Sus scrofa PC (Pyruvate carboxylase) [A0A8W4F6F0]

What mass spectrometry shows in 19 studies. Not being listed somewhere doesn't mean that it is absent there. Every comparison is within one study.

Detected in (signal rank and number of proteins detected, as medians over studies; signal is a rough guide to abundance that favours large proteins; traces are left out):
- kidney: no. 10 of 3300 (1 study)
- liver: no. 120 of 3700 (2 studies, 110 to 120)
- breast: no. 94 of 2200 (1 study)
- anterior pituitary cells: no. 180 of 6400 (1 study)
- cerebral cortex: no. 200 of 4600 (1 study)
- caudate nucleus: no. 320 of 5100 (1 study)
- glomerulus: no. 260 of 1400 (1 study)
- endometrium: no. 540 of 5100 (1 study)
- granulosa cells: no. 520 of 3700 (2 studies, 260 to 780)
- pancreas: no. 1400 of 6500 (2 studies, 1200 to 1600)
- heart: no. 960 of 2400 (1 study)
- stomach pylorus: no. 1200 of 3000 (1 study)
- jejunum: no. 1300 of 3500 (1 study)
- vocal fold: no. 930 of 1600 (1 study)
- longissimus dorsi muscle: no. 1700 of 5100 (1 study)
- pancreatic ductal organoids: no. 2400 of 8300 (1 study)
- right atrium: no. 2000 of 5200 (1 study)
- proximal colon: no. 1900 of 3500 (1 study)
- left atrium: no. 2400 of 5200 (1 study)
- distal colon: no. 2000 of 3200 (1 study)
- left ventricle: no. 2600 of 5000 (1 study)
- right ventricle: no. 2700 of 5000 (1 study)
- duodenum: no. 2300 of 3500 (1 study)

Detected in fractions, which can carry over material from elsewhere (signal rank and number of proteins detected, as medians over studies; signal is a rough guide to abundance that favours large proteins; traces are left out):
- kidney, cytosol: no. 83 of 1600 (1 study)
- breast, decellularized extracellular matrix: no. 79 of 1300 (1 study)
- liver, cytosol: no. 130 of 1300 (1 study)
- liver, microsomes: no. 320 of 1800 (1 study)

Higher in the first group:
- 6 months vs 0 months old, large-body Lijiang pigs [longissimus dorsi muscle of large-body Lijiang pigs]: 4.5x (n=3)